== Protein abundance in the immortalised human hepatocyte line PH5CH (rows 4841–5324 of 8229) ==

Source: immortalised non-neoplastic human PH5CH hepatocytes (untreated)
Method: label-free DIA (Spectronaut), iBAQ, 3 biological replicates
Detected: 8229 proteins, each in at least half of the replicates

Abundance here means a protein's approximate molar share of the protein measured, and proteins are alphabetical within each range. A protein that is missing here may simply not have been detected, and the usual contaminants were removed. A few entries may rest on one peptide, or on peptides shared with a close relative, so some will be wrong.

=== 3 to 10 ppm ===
gene	protein
ABCB10	ATP-binding cassette sub-family B member 10, mitochondrial
ABL2	Tyrosine-protein kinase ABL2
ACAD8	Isobutyryl-CoA dehydrogenase, mitochondrial
ACTMAP	Actin maturation protease
ACTR5	Actin-related protein 5
ACTR6	Actin-related protein 6
AGPAT2	1-acyl-sn-glycerol-3-phosphate acyltransferase beta
AGRN	Agrin
AIF1L	Allograft inflammatory factor 1-like
AKAP13	A-kinase anchor protein 13
AKIRIN2	Akirin-2
AKR7A3	Aldo-keto reductase family 7 member A3
AKT3	RAC-gamma serine/threonine-protein kinase
ALDH3B1	Aldehyde dehydrogenase family 3 member B1
ALG9	Alpha-1,2-mannosyltransferase ALG9
ALKBH2	DNA oxidative demethylase ALKBH2
ANAPC10	Anaphase-promoting complex subunit 10
ANKRD52	Serine/threonine-protein phosphatase 6 regulatory ankyrin repeat subunit C
ANKS1A	Ankyrin repeat and SAM domain-containing protein 1A
ANO6	Anoctamin-6
ANTXR1	Anthrax toxin receptor 1
APOBEC3F	DNA dC->dU-editing enzyme APOBEC-3F
APPL2	DCC-interacting protein 13-beta
ARHGAP5	Rho GTPase-activating protein 5
ARID2	AT-rich interactive domain-containing protein 2
ARIH2	E3 ubiquitin-protein ligase ARIH2
ARL14EP	ARL14 effector protein
ARL2BP	ADP-ribosylation factor-like protein 2-binding protein
ARV1	Protein ARV1
ATG9A	Autophagy-related protein 9A
ATPAF2	ATP synthase mitochondrial F1 complex assembly factor 2
AVL9	Late secretory pathway protein AVL9 homolog
BAK1	Bcl-2 homologous antagonist/killer
BAZ2A	Bromodomain adjacent to zinc finger domain protein 2A
BECN1	Beclin-1
BIRC6	Dual E2 ubiquitin-conjugating enzyme/E3 ubiquitin-protein ligase BIRC6
BLM	RecQ-like DNA helicase BLM
BOD1L1	Biorientation of chromosomes in cell division protein 1-like 1
BOLA3	BolA-like protein 3
BSDC1	BSD domain-containing protein 1
BST2	Bone marrow stromal antigen 2
BUD13	BUD13 homolog
C2CD5	C2 domain-containing protein 5
C2orf72	Uncharacterized protein C2orf72
C6orf120	UPF0669 protein C6orf120
C7orf25	UPF0415 protein C7orf25
C8orf34	Uncharacterized protein C8orf34
CAMK1D	Calcium/calmodulin-dependent protein kinase type 1D
CAMK2B	Calcium/calmodulin-dependent protein kinase type II subunit beta
CAMKK1	Calcium/calmodulin-dependent protein kinase kinase 1
CAMLG	Guided entry of tail-anchored proteins factor CAMLG
CARD19	Caspase recruitment domain-containing protein 19
CASKIN2	Caskin-2
CASP2	Caspase-2
CASTOR2	Cytosolic arginine sensor for mTORC1 subunit 2
CCDC117	Coiled-coil domain-containing protein 117
CCDC167	Coiled-coil domain-containing protein 167
CCDC97	Coiled-coil domain-containing protein 97
CCNH	Cyclin-H
CCNYL1	Cyclin-Y-like protein 1
CD46	Membrane cofactor protein
CD55	Complement decay-accelerating factor
CD58	Lymphocyte function-associated antigen 3
CDCA7	Cell division cycle-associated protein 7
CDCA7L	Cell division cycle-associated 7-like protein
CDH1	Cadherin-1
CDK12	Cyclin-dependent kinase 12
CDK16	Cyclin-dependent kinase 16
CDK5RAP2	CDK5 regulatory subunit-associated protein 2
CDK8	Cyclin-dependent kinase 8
CDYL	Chromodomain Y-like protein
CEBPG	CCAAT/enhancer-binding protein gamma
CEP131	Centrosomal protein of 131 kDa
CFAP36	Cilia- and flagella-associated protein 36
CKAP2L	Cytoskeleton-associated protein 2-like
CLCN7	H(+)/Cl(-) exchange transporter 7
CLEC3B	Tetranectin
CLN5	Bis(monoacylglycero)phosphate synthase CLN5
CLN6	Ceroid-lipofuscinosis neuronal protein 6
CLSPN	Claspin
CNOT10	CCR4-NOT transcription complex subunit 10
CNOT11	CCR4-NOT transcription complex subunit 11
CNTNAP1	Contactin-associated protein 1
COA1	Cytochrome c oxidase assembly factor 1 homolog
COA4	Cytochrome c oxidase assembly factor 4 homolog, mitochondrial
COBLL1	Cordon-bleu protein-like 1
COG2	Conserved oligomeric Golgi complex subunit 2
COG3	Conserved oligomeric Golgi complex subunit 3
COL18A1	Collagen alpha-1(XVIII) chain
COL6A2	Collagen alpha-2(VI) chain
COMMD1	COMM domain-containing protein 1
COQ7	NADPH-dependent 3-demethoxyubiquinone 3-hydroxylase, mitochondrial
CORO2A	Coronin-2A
COX11	Cytochrome c oxidase assembly protein COX11, mitochondrial
COX16	Cytochrome c oxidase assembly protein COX16 homolog, mitochondrial
CPTP	Ceramide-1-phosphate transfer protein
CREBBP	CREB-binding protein
CRELD2	Protein disulfide isomerase CRELD2
CRTC2	CREB-regulated transcription coactivator 2
CSNK1E	Casein kinase I isoform epsilon
CSNK1G3	Casein kinase I isoform gamma-3
CTDP1	RNA polymerase II subunit A C-terminal domain phosphatase
CTIF	CBP80/20-dependent translation initiation factor
CYP24A1	1,25-dihydroxyvitamin D(3) 24-hydroxylase, mitochondrial
DDX55	ATP-dependent RNA helicase DDX55
DERPC	Decreased expression in renal and prostate cancer protein
DHRS4	Dehydrogenase/reductase SDR family member 4
DHTKD1	2-oxoadipate dehydrogenase complex component E1
DHX35	Probable ATP-dependent RNA helicase DHX35
DMAC2	Distal membrane-arm assembly complex protein 2
DNAJB14	DnaJ homolog subfamily B member 14
DOCK10	Dedicator of cytokinesis protein 10
DOCK5	Dedicator of cytokinesis protein 5
DUS3L	tRNA-dihydrouridine(47) synthase [NAD(P)(+)]-like
DVL3	Segment polarity protein dishevelled homolog DVL-3
EAF1	ELL-associated factor 1
EBAG9	Receptor-binding cancer antigen expressed on SiSo cells
EEF2K	Eukaryotic elongation factor 2 kinase
EFEMP1	EGF-containing fibulin-like extracellular matrix protein 1
EHBP1	EH domain-binding protein 1
EHMT2	Histone-lysine N-methyltransferase EHMT2
EI24	Etoposide-induced protein 2.4 homolog
EIF4EBP1	Eukaryotic translation initiation factor 4E-binding protein 1
EIF4ENIF1	Eukaryotic translation initiation factor 4E transporter
ELL	RNA polymerase II elongation factor ELL
ENDOG	Endonuclease G, mitochondrial
ENG	Endoglin
EP400	E1A-binding protein p400
EPB41	Protein 4.1
EPHB2	Ephrin type-B receptor 2
ERBB2	Receptor tyrosine-protein kinase erbB-2
ERCC1	DNA excision repair protein ERCC-1
ERCC6	Chimeric ERCC6-PGBD3 protein
ERI3	ERI1 exoribonuclease 3
ETV3	ETS translocation variant 3
FAM120C	Constitutive coactivator of PPAR-gamma-like protein 2
FAM3A	Protein FAM3A
FAT1	Protocadherin Fat 1
FBLN7	Fibulin-7
FBXO28	F-box only protein 28
FCHO2	F-BAR domain only protein 2
FERMT1	Fermitin family homolog 1
FILIP1L	Filamin A-interacting protein 1-like
FLCN	Folliculin
FOSL2	Fos-related antigen 2
FRMD8	FERM domain-containing protein 8
FSAF1	40S small subunit processome assembly factor 1
FTCD	Formimidoyltransferase-cyclodeaminase
FYCO1	FYVE and coiled-coil domain-containing protein 1
FZD2	Frizzled-2
GALK2	N-acetylgalactosamine kinase
GALNS	N-acetylgalactosamine-6-sulfatase
GALNT4	Polypeptide N-acetylgalactosaminyltransferase 4
GCC1	GRIP and coiled-coil domain-containing protein 1
GFM2	Ribosome-releasing factor 2, mitochondrial
GGA1	ADP-ribosylation factor-binding protein GGA1
GGCX	Vitamin K-dependent gamma-carboxylase
GMEB2	Glucocorticoid modulatory element-binding protein 2
GOLGA1	Golgin subfamily A member 1
GPAT4	Glycerol-3-phosphate acyltransferase 4
GPATCH8	G patch domain-containing protein 8
GPRC5C	G-protein coupled receptor family C group 5 member C
GREM1	Gremlin-1
GRPEL2	GrpE protein homolog 2, mitochondrial
GTF2H5	General transcription factor IIH subunit 5
H6PD	GDH/6PGL endoplasmic bifunctional protein
HABP2	Factor VII-activating protease
HAUS5	HAUS augmin-like complex subunit 5
HMGN5	High mobility group nucleosome-binding domain-containing protein 5
HNMT	Histamine N-methyltransferase
HPDL	4-hydroxyphenylpyruvate dioxygenase-like protein
HSCB	Iron-sulfur cluster co-chaperone protein HscB
HSD17B8	(3R)-3-hydroxyacyl-CoA dehydrogenase
HSPB6	Heat shock protein beta-6
HUS1	Checkpoint protein HUS1
ICE2	Little elongation complex subunit 2
ICMT	Protein-S-isoprenylcysteine O-methyltransferase
IFIT1	Antiviral innate immune response effector IFIT1
IFIT5	Interferon-induced protein with tetratricopeptide repeats 5
IKBKB	Inhibitor of nuclear factor kappa-B kinase subunit beta
INTS1	Integrator complex subunit 1
INTS14	Integrator complex subunit 14
INTS6	Integrator complex subunit 6
IP6K1	Inositol hexakisphosphate kinase 1
IPO11	Importin-11
IQSEC1	IQ motif and SEC7 domain-containing protein 1
IRF2BPL	Probable E3 ubiquitin-protein ligase IRF2BPL
ITGA6	Integrin alpha-6
ITSN1	Intersectin-1
JAK1	Tyrosine-protein kinase JAK1
KDM8	Bifunctional peptidase and arginyl-hydroxylase JMJD5
KLF5	Krueppel-like factor 5
KPNA5	Importin subunit alpha-6
KSR1	Kinase suppressor of Ras 1
LGALSL	Galectin-related protein
LIX1L	LIX1-like protein
LLGL2	LLGL scribble cell polarity complex component 2
LONP2	Lon protease homolog 2, peroxisomal
LPCAT4	Lysophospholipid acyltransferase LPCAT4
LRCH1	Leucine-rich repeat and calponin homology domain-containing protein 1
LRP1	Prolow-density lipoprotein receptor-related protein 1
LRR1	Leucine-rich repeat protein 1
LRRC42	Leucine-rich repeat-containing protein 42
LRRC8A	Volume-regulated anion channel subunit LRRC8A
LTN1	E3 ubiquitin-protein ligase listerin
MAN1B1	Endoplasmic reticulum mannosyl-oligosaccharide 1,2-alpha-mannosidase
MAP3K2	Mitogen-activated protein kinase kinase kinase 2
MAP3K7	Mitogen-activated protein kinase kinase kinase 7
MAPT	Microtubule-associated protein tau
MARK3	MAP/microtubule affinity-regulating kinase 3
MARS2	Methionine--tRNA ligase, mitochondrial
MASTL	Serine/threonine-protein kinase greatwall
MBLAC2	Acyl-coenzyme A thioesterase MBLAC2
MCM3AP	Germinal-center associated nuclear protein
MCRIP2	MAPK regulated corepressor interacting protein 2
MED25	Mediator of RNA polymerase II transcription subunit 25
MED31	Mediator of RNA polymerase II transcription subunit 31
MED8	Mediator of RNA polymerase II transcription subunit 8
MEF2D	Myocyte-specific enhancer factor 2D
MEST	Mesoderm-specific transcript homolog protein
METTL15	12S rRNA N(4)-cytidine methyltransferase METTL15
METTL2A	tRNA N(3)-cytidine methyltransferase METTL2A
METTL9	Protein-L-histidine N-pros-methyltransferase
MEX3D	RNA-binding protein MEX3D
MFSD10	Major facilitator superfamily domain-containing protein 10
MIB1	E3 ubiquitin-protein ligase MIB1
MICALL2	MICAL-like protein 2
MIDEAS	Mitotic deacetylase-associated SANT domain protein
MIF4GD	MIF4G domain-containing protein
MINDY3	Ubiquitin carboxyl-terminal hydrolase MINDY-3
MIOS	GATOR2 complex protein MIOS
MKNK1	MAP kinase-interacting serine/threonine-protein kinase 1
MLST8	Target of rapamycin complex subunit LST8
MMADHC	Cobalamin trafficking protein CblD
MPV17L2	Mpv17-like protein 2
MRM2	rRNA methyltransferase 2, mitochondrial
MRPL51	Large ribosomal subunit protein mL51
MRPS18C	Small ribosomal subunit protein bS18m
MSH3	DNA mismatch repair protein Msh3
MT-ND3	NADH-ubiquinone oxidoreductase chain 3
MTERF4	Transcription termination factor 4, mitochondrial
MTFR1L	Mitochondrial fission regulator 1-like
MTG2	Mitochondrial ribosome-associated GTPase 2
MTMR1	Phosphatidylinositol-3-phosphate phosphatase MTMR1
MTMR12	Myotubularin-related protein 12
MYEF2	Myelin expression factor 2
NAA16	N-alpha-acetyltransferase 16, NatA auxiliary subunit
NAB2	NGFI-A-binding protein 2
NAF1	H/ACA ribonucleoprotein complex non-core subunit NAF1
NAGA	Alpha-N-acetylgalactosaminidase
NANP	N-acylneuraminate-9-phosphatase
NATD1	Protein NATD1
NCAPG2	Condensin-2 complex subunit G2
NCKIPSD	NCK-interacting protein with SH3 domain
NCOA7	Nuclear receptor coactivator 7
NCOR1	Nuclear receptor corepressor 1
NDRG2	Protein NDRG2
NDUFAF7	Protein arginine methyltransferase NDUFAF7, mitochondrial
NEMP1	Nuclear envelope integral membrane protein 1
NFIA	Nuclear factor 1 A-type
NFRKB	Nuclear factor related to kappa-B-binding protein
NHSL3	NHS-like protein 3
NIPBL	Nipped-B-like protein
NKIRAS2	NF-kappa-B inhibitor-interacting Ras-like protein 2
NLRX1	NLR family member X1
NOL12	Nucleolar protein 12
NOL4L	Nucleolar protein 4-like
NOL8	Nucleolar protein 8
NOM1	Nucleolar MIF4G domain-containing protein 1
NOP9	Nucleolar protein 9
NOTCH2	Neurogenic locus notch homolog protein 2
NPC1	NPC intracellular cholesterol transporter 1
NR2C2	Nuclear receptor subfamily 2 group C member 2
NR2F6	Nuclear receptor subfamily 2 group F member 6
NSD2	Histone-lysine N-methyltransferase NSD2
NSD3	Histone-lysine N-methyltransferase NSD3
NSMCE1	Non-structural maintenance of chromosomes element 1 homolog
NTHL1	Endonuclease III-like protein 1
NUB1	NEDD8 ultimate buster 1
NUBPL	Iron-sulfur cluster transfer protein NUBPL
OBSL1	Obscurin-like protein 1
OCC1	Overexpressed in colon carcinoma 1 protein
PARP12	Protein mono-ADP-ribosyltransferase PARP12
PARP14	Protein mono-ADP-ribosyltransferase PARP14
PARS2	Probable proline--tRNA ligase, mitochondrial
PBX2	Pre-B-cell leukemia transcription factor 2
PCBP3	Poly(rC)-binding protein 3
PCBP4	Poly(rC)-binding protein 4
PCIF1	mRNA (2'-O-methyladenosine-N(6)-)-methyltransferase
PDE1C	Dual specificity calcium/calmodulin-dependent 3',5'-cyclic nucleotide phosphodiesterase 1C
PEDS1	Plasmanylethanolamine desaturase 1
PEG10	Retrotransposon-derived protein PEG10
PEX11B	Peroxisomal membrane protein 11B
PEX6	Peroxisomal ATPase PEX6
PFKFB2	6-phosphofructo-2-kinase/fructose-2,6-bisphosphatase 2
PGK2	Phosphoglycerate kinase 2
PGM2L1	Glucose 1,6-bisphosphate synthase
PHACTR4	Phosphatase and actin regulator 4
PHC2	Polyhomeotic-like protein 2
PHC3	Polyhomeotic-like protein 3
PHF8	Histone lysine demethylase PHF8
PHKG2	Phosphorylase b kinase gamma catalytic chain, liver/testis isoform
PIK3R2	Phosphatidylinositol 3-kinase regulatory subunit beta
PIP4K2B	Phosphatidylinositol 5-phosphate 4-kinase type-2 beta
PIP4P1	Type 1 phosphatidylinositol 4,5-bisphosphate 4-phosphatase
PITPNM1	Membrane-associated phosphatidylinositol transfer protein 1
PKP3	Plakophilin-3
PLCB4	1-phosphatidylinositol 4,5-bisphosphate phosphodiesterase beta-4
PLEKHA1	Pleckstrin homology domain-containing family A member 1
PLEKHA5	Pleckstrin homology domain-containing family A member 5
PLEKHA6	Pleckstrin homology domain-containing family A member 6
PLEKHO2	Pleckstrin homology domain-containing family O member 2
POFUT2	GDP-fucose protein O-fucosyltransferase 2
POLR3B	DNA-directed RNA polymerase III subunit RPC2
POLRMT	DNA-directed RNA polymerase, mitochondrial
PPCDC	Phosphopantothenoylcysteine decarboxylase
PPOX	Protoporphyrinogen oxidase
PPP1R21	Protein phosphatase 1 regulatory subunit 21
PPP1R9B	Neurabin-2
PREPL	Prolyl endopeptidase-like
PRPF18	Pre-mRNA-splicing factor 18
PRR36	Proline-rich protein 36
PRRC2B	Protein PRRC2B
PSMC3IP	Homologous-pairing protein 2 homolog
PTCD1	Pentatricopeptide repeat-containing protein 1, mitochondrial
PTDSS2	Phosphatidylserine synthase 2
PTER	N-acetyltaurine hydrolase
PTPN9	Tyrosine-protein phosphatase non-receptor type 9
PTPRA	Receptor-type tyrosine-protein phosphatase alpha
PUDP	Pseudouridine-5'-phosphatase
R3HDM1	R3H domain-containing protein 1
RAB11FIP5	Rab11 family-interacting protein 5
RAB2B	Ras-related protein Rab-2B
RAC3	Ras-related C3 botulinum toxin substrate 3
RAD51C	DNA repair protein RAD51 homolog 3
RALBP1	RalA-binding protein 1
RAP1GAP2	Rap1 GTPase-activating protein 2
RAPH1	Ras-associated and pleckstrin homology domains-containing protein 1
RASAL2	Ras GTPase-activating protein nGAP
RB1	Retinoblastoma-associated protein
RBCK1	RanBP-type and C3HC4-type zinc finger-containing protein 1
RBM15B	Putative RNA-binding protein 15B
RBPMS2	RNA-binding protein with multiple splicing 2
RCCD1	RCC1 domain-containing protein 1
REEP6	Receptor expression-enhancing protein 6
REPS1	RalBP1-associated Eps domain-containing protein 1
RETSAT	All-trans-retinol 13,14-reductase
RFT1	Man(5)GlcNAc(2)-PP-dolichol translocation protein RFT1
RLIG1	RNA ligase 1
RMND5A	E3 ubiquitin-protein transferase RMND5A
RNF126	E3 ubiquitin-protein ligase RNF126
RPP14	Ribonuclease P protein subunit p14
RPP25	Ribonuclease P protein subunit p25
RPP40	Ribonuclease P protein subunit p40
RTL8A	Retrotransposon Gag-like protein 8A
RUFY2	RUN and FYVE domain-containing protein 2
RWDD1	RWD domain-containing protein 1
RXRA	Retinoic acid receptor RXR-alpha
SAC3D1	SAC3 domain-containing protein 1
SAMD1	Sterile alpha motif domain-containing protein 1
SAV1	Protein salvador homolog 1
SBNO1	Protein strawberry notch homolog 1
SCAF1	Splicing factor, arginine/serine-rich 19
SCML2	Sex comb on midleg-like protein 2
SDCBP2	Syntenin-2
SEC14L1	SEC14-like protein 1
SEC14L2	SEC14-like protein 2
SEC16B	Protein transport protein Sec16B
SELENOM	Selenoprotein M
SELENOT	Thioredoxin reductase-like selenoprotein T
SETD4	SET domain-containing protein 4
SH3RF1	E3 ubiquitin-protein ligase SH3RF1
SHB	SH2 domain-containing adapter protein B
SKA1	SKA complex subunit 1
SLC33A1	Acetyl-coenzyme A transporter 1
SLC35A2	UDP-galactose translocator
SLC38A1	Sodium-coupled neutral amino acid symporter 1
SLC39A10	Zinc transporter ZIP10
SLC5A6	Sodium-dependent multivitamin transporter
SLC7A6OS	Probable RNA polymerase II nuclear localization protein SLC7A6OS
SLU7	Pre-mRNA-splicing factor SLU7
SMC5	Structural maintenance of chromosomes protein 5
SMC6	Structural maintenance of chromosomes protein 6
SMG5	Nonsense-mediated mRNA decay factor SMG5
SMG7	Nonsense-mediated mRNA decay factor SMG7
SMYD4	Protein-lysine N-methyltransferase SMYD4
SNCA	Alpha-synuclein
SNX11	Sorting nexin-11
SNX24	Sorting nexin-24
SNX7	Sorting nexin-7
SOX17	Transcription factor SOX-17
SPATA33	Spermatogenesis-associated protein 33
SPG21	Maspardin
SPHK1	Sphingosine kinase 1
SPPL2A	Signal peptide peptidase-like 2A
SPTY2D1	Protein SPT2 homolog
SRBD1	S1 RNA-binding domain-containing protein 1
SRSF4	Serine/arginine-rich splicing factor 4
STAMBPL1	AMSH-like protease
STXBP4	Syntaxin-binding protein 4
SUDS3	Sin3 histone deacetylase corepressor complex component SDS3
SUFU	Suppressor of fused homolog
SULF1	Extracellular sulfatase Sulf-1
SYNRG	Synergin gamma
TACC2	Transforming acidic coiled-coil-containing protein 2
TAMM41	Phosphatidate cytidylyltransferase, mitochondrial
TBC1D5	TBC1 domain family member 5
TBCEL	Tubulin-specific chaperone cofactor E-like protein
TBP	TATA-box-binding protein
TCIRG1	V-type proton ATPase 116 kDa subunit a 3
TCP11L1	T-complex protein 11-like protein 1
TDRP	Testis development-related protein
TERF2	Telomeric repeat-binding factor 2
TFAP2A	Transcription factor AP-2-alpha
TGS1	Trimethylguanosine synthase
TIMM10B	Mitochondrial import inner membrane translocase subunit Tim10 B
TIPIN	TIMELESS-interacting protein
TM9SF1	Transmembrane 9 superfamily member 1
TMEM169	Transmembrane protein 169
TMEM237	Transmembrane protein 237
TMEM68	DGAT1/2-independent enzyme synthesizing storage lipids
TMEM9	Proton-transporting V-type ATPase complex assembly regulator TMEM9
TMUB2	Transmembrane and ubiquitin-like domain-containing protein 2
TMX4	Thioredoxin-related transmembrane protein 4
TONSL	Tonsoku-like protein
TOP3A	DNA topoisomerase 3-alpha
TOR2A	Torsin-2A
TOX3	TOX high mobility group box family member 3
TPST1	Protein-tyrosine sulfotransferase 1
TRABD	TraB domain-containing protein
TRAPPC12	Trafficking protein particle complex subunit 12
TRIM21	E3 ubiquitin-protein ligase TRIM21
TRIM27	Zinc finger protein RFP
TRIM5	Tripartite motif-containing protein 5
TRNAU1AP	tRNA selenocysteine 1-associated protein 1
TSC2	Tuberin
TSEN2	tRNA-splicing endonuclease subunit Sen2
TSPAN31	Tetraspanin-31
TSSK4	Testis-specific serine/threonine-protein kinase 4
TSTD1	Thiosulfate:glutathione sulfurtransferase
TTC19	Tetratricopeptide repeat protein 19, mitochondrial
TTC38	Tetratricopeptide repeat protein 38
TTI1	TELO2-interacting protein 1 homolog
TTK	Dual specificity protein kinase TTK
TTYH3	Protein tweety homolog 3
TUBGCP4	Gamma-tubulin complex component 4
TXN2	Thioredoxin, mitochondrial
UAP1L1	UDP-N-acetylhexosamine pyrophosphorylase-like protein 1
UBE2J1	Ubiquitin-conjugating enzyme E2 J1
UBE4A	Ubiquitin conjugation factor E4 A
UNC13B	Protein unc-13 homolog B
UPRT	Uracil phosphoribosyltransferase homolog
UQCC1	Ubiquinol-cytochrome c reductase complex assembly factor 1
UQCC4	Ubiquinol-cytochrome c reductase complex assembly factor 4
USF2	Upstream stimulatory factor 2
USP13	Ubiquitin carboxyl-terminal hydrolase 13
USP19	Ubiquitin carboxyl-terminal hydrolase 19
USP36	Ubiquitin carboxyl-terminal hydrolase 36
USP4	Ubiquitin carboxyl-terminal hydrolase 4
UVRAG	UV radiation resistance-associated gene protein
VPS13A	Intermembrane lipid transfer protein VPS13A
VPS35L	VPS35 endosomal protein-sorting factor-like
VPS37A	Vacuolar protein sorting-associated protein 37A
VPS37B	Vacuolar protein sorting-associated protein 37B
WDR11	WD repeat-containing protein 11
WDR48	WD repeat-containing protein 48
WDR73	Integrator complex assembly factor WDR73
WDR81	WD repeat-containing protein 81
XPA	DNA repair protein complementing XP-A cells
YPEL5	Protein yippee-like 5
ZC2HC1A	Zinc finger C2HC domain-containing protein 1A
ZC3H13	Zinc finger CCCH domain-containing protein 13
ZC3H8	Zinc finger CCCH domain-containing protein 8
ZCCHC10	Zinc finger CCHC domain-containing protein 10
ZFTRAF1	Zinc finger TRAF-type-containing protein 1
ZMIZ2	Zinc finger MIZ domain-containing protein 2
ZMYM2	Zinc finger MYM-type protein 2
ZMYND11	Zinc finger MYND domain-containing protein 11
ZMYND8	MYND-type zinc finger-containing chromatin reader ZMYND8
ZNF330	Zinc finger protein 330
ZNF512B	Zinc finger protein 512B
ZNF787	Zinc finger protein 787
ZNHIT6	Box C/D snoRNA protein 1
ZNRF2	E3 ubiquitin-protein ligase ZNRF2